== VIT_18s0001g14500 (Endoplasmin homolog), Vitis vinifera [E0CQ80] ==

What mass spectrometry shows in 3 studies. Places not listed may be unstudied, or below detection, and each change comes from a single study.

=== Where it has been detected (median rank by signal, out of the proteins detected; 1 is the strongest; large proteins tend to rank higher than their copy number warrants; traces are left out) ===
- berry skin; rank 65 of 1000 (1 study)
- berry skin (Vitis vinifera with Vitis labrusca); rank 69 of 820 (1 study)
- leaf (Vitis vinifera with Grapevine red blotch virus); rank 160 of 3000 (1 study)
- young leaf (Vitis vinifera with Grapevine red blotch virus); rank 160 of 2400 (1 study)
- berry skin (Vitis vinifera with Vitis berlandieri with Vitis riparia); rank 110 of 1000 (1 study)
- leaf; rank 190 of 2900 (1 study)
- young leaf; rank 180 of 2400 (1 study)
- leaf petiole; rank 290 of 3900 (1 study)
- leaf petiole (Vitis vinifera with Grapevine red blotch virus); rank 450 of 4000 (1 study)
- berry mesocarp; rank 440 of 1400 (1 study)

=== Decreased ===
- post-veraison vs pre-veraison, in berry mesocarp of Niagara Rosada grapevine: 1.5-fold (n=3)